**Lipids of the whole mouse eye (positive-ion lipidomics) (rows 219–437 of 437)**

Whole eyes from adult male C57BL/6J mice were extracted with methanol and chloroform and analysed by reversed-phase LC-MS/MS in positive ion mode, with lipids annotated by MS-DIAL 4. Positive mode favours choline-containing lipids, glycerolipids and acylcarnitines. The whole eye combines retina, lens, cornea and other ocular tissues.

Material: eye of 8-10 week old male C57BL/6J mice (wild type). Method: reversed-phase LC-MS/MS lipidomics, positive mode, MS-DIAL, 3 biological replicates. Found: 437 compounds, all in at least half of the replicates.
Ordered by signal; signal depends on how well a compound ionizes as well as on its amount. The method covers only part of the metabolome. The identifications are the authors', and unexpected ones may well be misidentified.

PE P-18:1/18:2; PE 39:6; TG 18:1_18:2_18:3; TG 18:1_20:1_18:2; PE P-16:0/20:3; PI 36:5; PC 54:10; CE 20:4.
Cer 18:1;O2/22:0; BMP 22:6_22:6; PE O-40:8; DG 18:0_20:3; PI 36:1; PE P-18:1/20:1; CAR 12:0; PS 22:4_22:6.
PC 42:7; PI 36:3; TG 14:0_16:1_18:2; DG 16:0_22:5; PE 38:5; PC 40:8; HexCer 18:1;O2/23:0; PE P-18:0/16:0.
LPE O-16:1; PC O-38:5; SM 37:1;O3; PC 58:12; HexCer 18:1;O2/24:1;O; PE 32:1; CAR 22:4; PE 46:11.
LPC 20:4; PC 37:6; DG 18:1_18:1; TG 18:0_18:0_18:3; LPE O-18:1; DG 18:0_22:6; PE P-16:0/18:2; PI 34:1.
PC 52:7; PE P-16:0/16:1; CAR 20:2; PE O-40:5; PS 18:0_20:5; PC 41:6; PC 42:2; PC 37:4.
TG 18:1_16:2_18:2; PC O-36:4; CAR 8:0; PC 46:11; PE 36:1; TG 16:0_18:0_22:6; PE 18:1_20:1; PE 34:0.
SM 41:1;O2; SM 36:0;O2; TG 14:0_16:0_16:1; TG 14:1_18:1_18:2; PC O-30:0; Cer 18:1;O2/16:0; HexCer 18:1;O2/25:0;O; SHexCer 18:1;O2/18:0.
TG 16:1_18:1_18:3; PC O-42:11; CAR 22:5; PC 52:6; PS 34:2; PC 48:11; SHexCer 18:1;O2/24:1; PC 34:4.
PC 50:7; PE P-18:1/22:1; PI 38:3; PC 31:1; PC 50:5; SM 17:1;O2/16:0; PE 32:0; HexCer 18:1;O2/20:0;O.
DG 16:0_20:3; PE P-18:0/22:1; DG 18:1_18:2; PE 36:5; PC 48:12; CE 22:6; DG 16:0_20:5; PE P-18:2/22:6.
PS 44:11; TG 18:1_18:2_20:2; PC 33:2; TG 18:0_18:2_22:6; PE 42:6; NAE 18:1; TG 18:1_18:2_22:6; CL 36:3_36:4.
DG 18:0_18:2; PE 34:1; DG 18:0_20:5; PC 22:6_30:6; PG 36:1; HexCer 18:0;O2/22:0;O; PE O-32:1; CL 36:3_36:3.
Cer 18:1;O2/20:0; SHexCer 18:1;O2/24:0; PI 40:5; PE 41:6; CAR 20:5; PE 18:0_20:1; PI 40:7; TG 16:0_14:1_16:1.
PC 37:1; CL 36:4_36:4; CAR 14:1; MGDG 16:0_20:1; PI 32:0; DG 16:0_16:1; PE 18:0_20:2; DG O-18:2_18:1.
SM 40:0;O3; CoQ9; GM3 18:1;O2/22:0; GM3 18:1;O2/16:0; TG 16:1_18:2_18:2; TG 16:0_18:2_20:5; PC 40:2; TG 16:0_20:1_22:6.
PC O-39:1; HexCer 18:1;O2/25:0; TG 15:0_18:1_18:2; CE 18:1; DG 18:0_20:2; HexCer 44:1;O3; PE O-38:1; DG 18:2_18:2.
Cer 18:1;O2/26:0; PE P-18:1/20:3; PC 52:8; TG 18:1_18:1_20:1; PC 42:5; PC 48:5; TG 16:0_17:1_18:1; DG O-18:0/20:1.
PE P-18:0/24:6; TG 16:0_20:0_18:1; PE 40:5; SM 39:1;O2; TG O-18:0_20:1_20:1; CL 36:3_40:8; GM3 d18:1/20:0; PC O-34:6.
DG 18:1_22:6; CL 36:3_38:6; CE 20:5; SM 41:2;O2; Cer 18:1;O2/23:0; PE P-20:0/22:6; Cer 18:2;O2/18:0; PE 40:1.
DG 14:0_16:0; PC O-55:7; PC 52:11; PC 54:8; Cer 18:2;O2/24:1; TG 18:0_22:6_22:6; TG 14:0_18:2_18:2; PS 32:1.
PE 35:1; VAE 16:0; PC 52:5; TG 20:0_18:2_18:2; TG 18:0_18:1_22:5; SM 46:1;O2; TG 17:0_18:1_18:2; PC 35:3.
LPE 22:5; TG O-16:0_20:1_20:1; TG 18:1_18:1_22:5; PC 37:2; TG 16:0_17:0_18:1; TG 18:1_18:1_20:2; TG 14:0_16:0_17:0; TG 16:0_18:2_22:5.
CL 36:3_38:4; PG 16:0_16:0; PE 32:2; TG 15:0_16:0_16:1; PC 54:6; TG 14:0_16:0_14:1; TG 17:1_18:1_18:2; PI 32:1.
PC 40:3; TG 18:2_18:2_22:6; TG 18:0_20:1_18:2; PI 40:8; PE 16:1_18:2; LPE 18:2; TG 22:6_22:6_22:6; TG 16:0_18:1_19:1.
CL 36:4_40:8; TG 18:1_20:2_22:6; TG 16:0_18:1_22:1; PE 34:2; TG 16:0_18:0_20:1; CL 34:3_36:4; DG 18:0_22:5; TG 16:1_18:2_18:3.
TG 12:0_16:1_18:2; TG 16:1_18:2_20:5; TG 16:0_15:1_16:1; PE 42:5; TG 15:0_16:1_18:2; TG 18:1_19:1_18:2; TG 14:1_16:1_18:2; PE P-18:0/24:5.
DG 16:0_24:5; TG 18:1_20:1_20:1; TG 20:1_18:2_22:5.